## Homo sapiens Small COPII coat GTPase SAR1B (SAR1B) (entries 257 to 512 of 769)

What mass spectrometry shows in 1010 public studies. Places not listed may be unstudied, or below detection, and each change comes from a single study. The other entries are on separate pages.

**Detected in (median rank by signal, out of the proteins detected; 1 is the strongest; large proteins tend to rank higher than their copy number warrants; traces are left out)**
- C-28/I2 cells — #1600 of 3800 (1 study)
- KM12C cells — #2100 of 6800 (1 study)
- NCI-H23 cells — #1900 of 5400 (2 studies, 1100 to 2600)
- LNCaP AI cells — #2100 of 6700 (1 study)
- pheochromocytoma cells — #1500 of 3600 (1 study)
- CD8+ CAR-T cells — #2100 of 6400 (1 study)
- leukemic stem/progenitor cells — #2300 of 7800 (1 study)
- neuroepithelial stem cells — #1500 of 3200 (1 study)
- SNU-387 cells — #2000 of 6300 (2 studies, 1600 to 2500)
- UM-UC-3 cells — #1900 of 5200 (1 study)
- pancreatic neuroendocrine neoplasm — #2200 of 7000 (1 study)
- SK-MEL-28 cells — #2700 of 11000 (1 study)
- JHOC-5 cells — #2200 of 6900 (2 studies, 1900 to 2400)
- THP-1 cells — #1900 of 5500 (12 studies, middle half 1500 to 2400)
- cardiac endothelial cells — #2400 of 8400 (1 study)
- heart — #1600 of 3500 (4 studies, 1200 to 1900)
- HAP1 cells — #2200 of 7000 (12 studies, middle half 1500 to 2600)
- NBL-S cells — #1600 of 3900 (1 study)
- mesenchymal stem cells — #2100 of 6300 (3 studies, 1700 to 2500)
- T cells — #1700 of 4100 (4 studies, 1000 to 1800)
- C3A cells — #1600 of 3400 (1 study)
- OVSAHO cells — #1900 of 5000 (1 study)
- bronchial epithelial cells (Homo sapiens with Severe acute respiratory syndrome coronavirus 2) — #2000 of 5400 (1 study)
- Huh7 cells (Homo sapiens with SARS coronavirus) — #2100 of 6500 (1 study)
- COR-L24 cells — #2500 of 8500 (1 study)
- bone marrow stromal stem cells — #1600 of 3700 (1 study)
- exocrine pancreas parenchyma — #1300 of 2500 (1 study)
- testis — #2000 of 5700 (1 study)
- Ewing sarcoma cells — #2300 of 7300 (1 study)
- Flp-In 293 cells — #2400 of 7700 (1 study)
- IMR-90 cells — #2400 of 7500 (1 study)
- KURAMOCHI cells — #1900 of 5100 (1 study)
- left atrial appendage — #1300 of 2200 (1 study)
- CaOV3 cells — #1900 of 5000 (1 study)
- cytotrophoblast progenitor cells — #1500 of 2900 (1 study)
- coronary artery endothelial cells — #1700 of 3900 (2 studies, 1500 to 1900)
- NLF cells — #1600 of 3600 (1 study)
- HPAF-II cells — #1700 of 3800 (2 studies, 1300 to 2100)
- thoracic aorta — #2300 of 6800 (1 study)
- OPM-2 cells — #2500 of 8100 (1 study)
- GAMG cells — #2300 of 7000 (2 studies, 1800 to 2900)
- 293T cells — #2000 of 5400 (2 studies, 1100 to 2900)
- dermal fibroblasts — #2100 of 5800 (6 studies, 1400 to 4500)
- DLD-1 cells — #1800 of 4200 (8 studies, middle half 1600 to 2100)
- SW480 cells — #2300 of 6900 (7 studies, 400 to 3600)
- H460 cells — #2200 of 6500 (1 study)
- SD-1 cells — #2100 of 5700 (1 study)
- bone marrow plasma cells — #1900 of 4900 (2 studies, 400 to 3500)
- LP-1 cells — #2500 of 8100 (1 study)
- rectal cancer — #1800 of 4000 (1 study)
- HUVEC-CS cells — #2200 of 5900 (1 study)
- HFFF-TERT fibroblasts (Homo sapiens with Vaccinia virus) — #2300 of 6900 (2 studies, 2200 to 2500)
- high-grade glioma — #1600 of 3500 (2 studies, 1600 to 1700)
- 1321N1 cells — #2900 of 11000 (1 study)
- THP-1 macrophages — #2000 of 5200 (6 studies, 1500 to 3700)
- MV4-11 cells — #2200 of 6300 (6 studies, 480 to 3300)
- epidermis of skin equivalent — #1700 of 3700 (1 study)
- BT12 cells — #1400 of 2400 (1 study)
- U2OS cells — #2100 of 5400 (13 studies, middle half 1500 to 2300)
- skeletal muscle myotubes — #1600 of 3300 (1 study)
- trophoblast stem cells — #2000 of 5200 (2 studies, 1900 to 2200)
- HFF-1 cells (Homo sapiens with Human betaherpesvirus 5) — #2000 of 5100 (1 study)
- LS180 cells — #3000 of 11000 (1 study)
- MO3.13 cells — #1300 of 2200 (2 studies, 860 to 1800)
- HFE145 cells — #1400 of 2400 (1 study)
- N/TERT keratinocytes — #1900 of 4700 (1 study)
- colorectal adenoma — #2100 of 5200 (2 studies, 930 to 3200)
- DKFZ-BT66 cells — #2200 of 5700 (1 study)
- T24 cells — #1600 of 3000 (3 studies, 430 to 2000)
- Caco-2 cells — #2000 of 4900 (6 studies, 160 to 4000)
- BT-20 cells — #1800 of 4000 (1 study)
- A375 cells — #2200 of 5800 (13 studies, middle half 1800 to 3000)
- T-REx-293 cells — #2400 of 7100 (2 studies, 2100 to 2700)
- HFF-1 cells (Homo sapiens with Monkeypox virus) — #1600 of 3000 (1 study)
- colon submucosa/wall — #1600 of 3000 (1 study)
- lung microvascular endothelial cells — #2000 of 4600 (1 study)
- SUM159PT cells — #2300 of 6000 (4 studies, 1200 to 3100)
- cardiac organoids — #2100 of 5200 (2 studies, 1100 to 3100)
- iPSC-derived endothelial cells — #2400 of 6700 (1 study)
- macrophages — #1800 of 3600 (2 studies, 1600 to 2000)
- bronchial epithelial cells (Homo sapiens with Severe acute respiratory syndrome-related coronavirus) — #2100 of 5400 (1 study)
- SKM-1 cells — #2300 of 6000 (1 study)
- HFFF-TERT fibroblasts — #2400 of 6900 (2 studies, 2400 to 2500)
- olfactory bulb — #1700 of 3300 (1 study)
- bone marrow mesenchymal stem cells — #2500 of 7100 (1 study)
- nasal mucosa — #1800 of 4000 (1 study)
- cultured cancer cells — #2700 of 8300 (1 study)
- A375R cells — #2200 of 5600 (1 study)
- cancer-associated fibroblasts — #2400 of 6700 (2 studies, 2200 to 2700)
- lung tumor — #2000 of 4700 (5 studies, 2000 to 2900)
- AsPC-1 cells — #1900 of 4000 (1 study)
- A673 cells — #2300 of 5900 (2 studies, 2000 to 2600)
- OVCAR-8 cells — #2400 of 6300 (2 studies, 1800 to 2900)
- heart left ventricle — #1900 of 4300 (4 studies, 1100 to 3200)
- DU145 cells — #2300 of 6200 (2 studies, 1100 to 3600)
- aortic endothelial cells — #2300 of 6100 (2 studies, 2100 to 2600)
- CD8+ T cells — #1600 of 2900 (1 study)
- fibroblasts — #2500 of 6800 (5 studies, 1500 to 4700)
- SiHa cells (Homo sapiens with Human papillomavirus type 16) — #1900 of 3900 (1 study)
- monocyte-derived mature dendritic cells — #1900 of 3900 (1 study)
- prostate cancer cells — #2800 of 8400 (2 studies, 2500 to 3000)
- ReN-derived astrocytes — #1500 of 2300 (1 study)
- Ishikawa cells — #2200 of 5400 (2 studies, 1700 to 2800)
- keratinocytes — #2000 of 4200 (3 studies, 1800 to 2800)
- MDA-MB-231 cells — #2200 of 5100 (21 studies, middle half 1700 to 2800)
- skin — #2000 of 4200 (6 studies, 440 to 3200)
- thyroid gland — #1900 of 4100 (2 studies, 1900 to 2000)
- left ventricle — #2200 of 5000 (5 studies, 1200 to 3200)
- KM12SM cells — #2500 of 6700 (1 study)
- RPE1 cells — #2200 of 5100 (2 studies, 1500 to 2800)
- iPSC-derived astrocytes — #2500 of 6900 (3 studies, 2200 to 2600)
- glioblastoma stem cells — #1800 of 3400 (1 study)
- MDA-MB-468 cells — #2200 of 5400 (4 studies, 1900 to 3000)
- HGEK-16 gingival keratinocytes — #1700 of 3100 (1 study)
- MM.1S cells — #2300 of 5600 (8 studies, middle half 1300 to 3000)
- H441 cells — #2700 of 7700 (2 studies, 2600 to 2800)
- HGEK-16 gingival keratinocytes (Homo sapiens with Aggregatibacter aphrophilus with Aggregatibacter actinomycetemcomitans) — #1800 of 3300 (1 study)
- Huh7 cells — #2600 of 7400 (9 studies, middle half 2000 to 2800)
- osteoblasts — #2600 of 7100 (1 study)
- BxPC-3 cells — #1800 of 3400 (2 studies)
- valve interstitial cells — #2700 of 7600 (1 study)
- HCC1937 cells — #2000 of 4100 (1 study)
- pancreatic duct-like organoids — #2200 of 5200 (2 studies, 1500 to 3000)
- HUVEC — #2500 of 6500 (5 studies, 530 to 2900)
- KGN cells — #2000 of 4100 (3 studies, 1500 to 2500)
- HEK293A cells — #2100 of 4400 (1 study)
- HGEK-16 gingival keratinocytes (Homo sapiens with Aggregatibacter aphrophilus) — #1800 of 3300 (1 study)
- HBEC3-KT cells — #2100 of 4600 (1 study)
- HaCaT cells — #2900 of 8400 (3 studies, 350 to 3200)
- hippocampal graft (Homo sapiens with Mus musculus) — #2700 of 7600 (1 study)
- SQ20B cells — #1800 of 3200 (1 study)
- HMC3 cells — #2800 of 8100 (2 studies, 2500 to 3100)
- A549-ACE2 cells (Homo sapiens with Severe acute respiratory syndrome coronavirus 2) — #2400 of 5700 (3 studies, 1200 to 3300)
- urine — #1500 of 2300 (1 study)
- K029A cells — #2600 of 6600 (1 study)
- HGEK-16 gingival keratinocytes (Homo sapiens with Aggregatibacter actinomycetemcomitans) — #1800 of 3300 (1 study)
- SupT1 cells — #1500 of 2300 (1 study)
- telencephalic organoids — #2400 of 5900 (1 study)
- occipital artery — #2000 of 4200 (1 study)
- MCF7-TR cells — #1800 of 3100 (1 study)
- differentiated neurons — #1800 of 3200 (1 study)
- BT40 cells — #2200 of 4600 (1 study)
- Ewing sarcoma xenograft tumors (Homo sapiens with Mus musculus) — #2400 of 5600 (1 study)
- U251 cells — #2600 of 6600 (2 studies, 2500 to 2700)
- ovary — #1900 of 3600 (2 studies, 570 to 3300)
- low-grade serous ovarian carcinoma cell lines — #2400 of 5500 (1 study)
- Hs 578T cells — #2400 of 5600 (2 studies, 1200 to 3700)
- RC-K8 cells — #2800 of 7800 (1 study)
- MUTZ-3 cells — #2100 of 4200 (1 study)
- OECM-1 cells — #2600 of 6700 (1 study)
- monocyte-derived mature dendritic cells (Homo sapiens with Human alphaherpesvirus 1) — #2000 of 3900 (1 study)
- brain microvascular endothelial cells — #2300 of 4900 (5 studies, 2000 to 2600)
- MDA-MB-415 cells — #2100 of 4000 (1 study)
- myoblasts — #1700 of 2700 (2 studies, 1400 to 2000)
- HCT116 cells — #2500 of 6000 (25 studies, middle half 2100 to 3300)
- skull bone marrow — #2100 of 4300 (1 study)
- frontal cortex — #2100 of 4100 (3 studies, 740 to 2100)
- endothelial cells — #2100 of 4300 (1 study)
- iPSC-derived microglia — #2700 of 6700 (2 studies, 1300 to 4100)
- AMO-1 cells — #2400 of 5300 (1 study)
- esophageal epithelium — #1600 of 2500 (1 study)
- Kasumi-1 cells — #2200 of 4500 (2 studies, 1500 to 2900)
- SIG-M5 cells — #2500 of 5800 (1 study)
- pluripotent stem cell-derived neurons — #2100 of 4100 (1 study)
- blood platelets — #1700 of 2600 (2 studies, 1200 to 2100)
- left atrium — #2400 of 5300 (1 study)
- cerebellum — #2000 of 3500 (4 studies, 1300 to 2300)
- A549-ACE2 cells — #2500 of 5700 (3 studies, 1200 to 3300)
- EGI-1 cells — #2500 of 5800 (1 study)
- low-grade serous ovarian cancer cells — #2000 of 3400 (1 study)
- 143B cells — #2300 of 4500 (1 study)
- UMRC-2 cells — #1600 of 2400 (1 study)
- anterior lens capsule — #2500 of 5500 (1 study)
- SK-OV-3 cells — #2400 of 4900 (2 studies, 1900 to 2800)
- embryonic stem cells — #3200 of 9000 (3 studies, 2900 to 3200)
- ABC-1 cells — #2000 of 3300 (1 study)
- Merkel cell carcinoma xenograft tumor (Homo sapiens with Mus musculus) — #3500 of 11000 (1 study)
- SCC61 cells — #2000 of 3300 (1 study)
- internal thoracic artery endothelial cells — #1900 of 3000 (1 study)
- Mono-Mac-6 cells — #2600 of 6000 (1 study)
- amniotic fluid cells — #1800 of 2700 (1 study)
- monocyte-derived mature dendritic cells (Homo sapiens with Human alphaherpesvirus 2) — #2100 of 3900 (1 study)
- 293T cells (Homo sapiens with Severe acute respiratory syndrome coronavirus 2) — #3000 of 7600 (1 study)
- breast — #2800 of 6600 (2 studies, 2700 to 2800)
- bladder cancer cell lines — #2400 of 4900 (1 study)
- HPNE cells — #2400 of 4900 (1 study)
- mobilized peripheral blood CD34+ cells — #3100 of 8300 (1 study)
- HCT-15 cells — #2600 of 5900 (2 studies, 1500 to 3800)
- DAOY cells — #2600 of 5900 (2 studies, 410 to 4900)
- ACH-3P cells — #1800 of 2600 (1 study)
- retina — #2200 of 4100 (2 studies, 510 to 3900)
- T-ALL cells — #2400 of 4800 (2 studies, 910 to 3900)
- CuFi-5 cells — #2100 of 3700 (1 study)
- PLB-985 cells — #2700 of 5900 (1 study)
- intermediate monocytes — #2200 of 4100 (1 study)
- THP-1 cells (Homo sapiens with Semliki Forest virus) — #2400 of 4900 (1 study)
- SW48 cells — #2000 of 3400 (1 study)
- hepatic progenitor cells — #2000 of 3400 (1 study)
- brain organoids (Homo sapiens with Oropouche virus) — #2500 of 5200 (1 study)
- neutrophils — #2200 of 4100 (2 studies)
- iPSC-derived cardiac cells — #2900 of 6800 (1 study)
- H4 neuroglioma cells — #2100 of 3500 (1 study)
- MM6 cells — #2700 of 5900 (1 study)
- gastric cancer cell lines — #3000 of 7500 (1 study)
- HEL92.1.7 cells — #2700 of 5800 (1 study)
- stem cell-derived cardiomyocyte aggregates — #2200 of 4000 (1 study)
- ME-1 cells — #2700 of 5800 (1 study)
- VCaP cells — #3000 of 7100 (1 study)
- dermal lymphatic endothelial cells — #2400 of 4600 (1 study)
- urothelial tumor cells — #2200 of 3700 (1 study)
- SH-SY5Y cells — #3100 of 7500 (11 studies, middle half 2000 to 3700)
- premotor cortex — #2200 of 3700 (1 study)
- H226 cells — #2000 of 3100 (1 study)
- osteosarcoma cells — #3000 of 7100 (1 study)
- hematopoietic stem cells — #2100 of 3500 (1 study)
- SK-N-BE(2) cells — #3100 of 7600 (1 study)
- myoblasts (Homo sapiens with Zika virus) — #2100 of 3300 (1 study)
- differentiated neural progenitor cells — #2800 of 5900 (1 study)
- NCI-H292 cells — #2800 of 6000 (1 study)
- RKO cells — #2900 of 6300 (4 studies, 450 to 4800)
- SK-HEP-1 cells — #2200 of 3600 (1 study)
- JSQ-3 cells — #2100 of 3300 (1 study)
- medulloblastoma — #3200 of 7700 (2 studies, 2300 to 4000)
- OCI-AML5 cells — #2800 of 5900 (1 study)
- HT-1080 cells — #2600 of 5000 (5 studies, 1200 to 5200)
- peripheral blood mononuclear cells — #2900 of 6500 (2 studies, 1600 to 4200)
- A2780 cells — #3100 of 7300 (3 studies, 3000 to 3200)
- DKFZ-BT40 cells — #2700 of 5600 (1 study)
- KYSE-270 cells — #3300 of 8300 (1 study)
- ES-2 cells — #2500 of 4800 (1 study)
- THP-1 cells (Homo sapiens with Mycobacterium marinum) — #2000 of 3100 (1 study)
- neural stem cells — #3400 of 8400 (2 studies, 2300 to 4500)
- diffuse intrinsic pontine glioma cells — #2100 of 3300 (1 study)
- cortical organoids — #2600 of 4900 (3 studies, 2000 to 3300)
- right atrium — #2700 of 5200 (2 studies, 2600 to 2800)
- B cells — #2600 of 4900 (2 studies, 1500 to 3600)
- lymphoblastoid cells — #2200 of 3600 (2 studies, 1700 to 2800)
- mature monocyte-derived dendritic cells (Homo sapiens with human herpesvirus 2) — #2300 of 3800 (1 study)
- Huh7 cells (Homo sapiens with Severe acute respiratory syndrome coronavirus 2) — #3200 of 7600 (1 study)
- retinal pigment epithelium — #3100 of 7100 (1 study)
- double-positive cells — #2800 of 5800 (1 study)
- OCI-Ly1 cells — #3300 of 7900 (1 study)
- RCC4 cells — #3000 of 6300 (1 study)
- pancreatic stroma — #2700 of 5300 (1 study)
- pericytes — #3000 of 6500 (1 study)
- hepatocyte-like cells — #2200 of 3300 (1 study)
- cerebral cortex — #2800 of 5500 (4 studies, 740 to 3800)
- neurons — #2900 of 5800 (1 study)
- tumor pericytes — #2800 of 5600 (1 study)
- SW620 cells — #3100 of 6700 (4 studies, 1400 to 3600)
- imBMEP-A cells — #2300 of 3500 (1 study)
- SNU-C5 cells (Homo sapiens with Escherichia coli) — #3600 of 9100 (1 study)
- OCI-AML2 cells — #2800 of 5200 (2 studies, 2400 to 3100)
- ML-2 cells — #2900 of 5800 (1 study)
- Caco-2 cells (Homo sapiens with Severe acute respiratory syndrome coronavirus 2) — #2700 of 5100 (4 studies, 1700 to 3400)
- SK-N-BE(2)-C cells — #2600 of 4700 (1 study)